**At3g18230, Uncharacterized protein At3g18230 in Arabidopsis thaliana**

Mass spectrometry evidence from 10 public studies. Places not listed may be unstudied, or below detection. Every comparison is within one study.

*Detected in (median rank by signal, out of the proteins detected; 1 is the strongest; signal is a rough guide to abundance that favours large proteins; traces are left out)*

• mature pollen | rank 2400 of 3700 (1 study)
• seedling | rank 3000 of 5800 (3 studies, 2400 to 4300)
• root | rank 3900 of 7800 (2 studies, 3700 to 4100)
• whole plant | rank 4600 of 8500 (2 studies, 4500 to 4600)

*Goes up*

• seeds of Arabidopsis thaliana accession Cvi-0; imbibed (48 h) vs after-ripened seeds, monosomal fraction: 2.8× (n=3)

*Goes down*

• whole seedlings of Arabidopsis thaliana Col-0 grown 3 days in the dark; 24 h white light vs 0 h (etiolated): 1.6× (n=3)
• whole seedlings of Arabidopsis thaliana Col-0 grown 3 days in the dark; 48 h white light vs 0 h (etiolated): 1.9× (n=3)
• whole seedlings of Arabidopsis thaliana Col-0 grown 3 days in the dark; 72 h white light vs 0 h (etiolated): 2.8× (n=3)
• whole seedlings of Arabidopsis thaliana Col-0 grown 3 days in the dark; 96 h white light vs 0 h (etiolated): 2.7× (n=3)
• Arabidopsis thaliana cell suspension cultures; light-grown vs dark-grown: quantified only in dark (n=4)
• Arabidopsis thaliana plants; nitrogen starvation vs control with nitrogen, in atg7 knockout: 1.7× (n=4)